Proteus mirabilis rplE – Large ribosomal subunit protein uL5

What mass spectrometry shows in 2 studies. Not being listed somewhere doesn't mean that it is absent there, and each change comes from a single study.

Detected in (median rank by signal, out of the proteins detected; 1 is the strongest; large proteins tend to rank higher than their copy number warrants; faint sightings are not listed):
• cultured cells [rank 14 of 1700 (1 study)]
• biofilm (Proteus mirabilis with Escherichia coli) [rank 130 of 5300 (1 study)]
• biofilm (Proteus mirabilis with Enterococcus faecalis) [rank 130 of 5000 (1 study)]
• biofilm (Proteus mirabilis with Escherichia coli with Enterococcus faecalis) [rank 160 of 5700 (1 study)]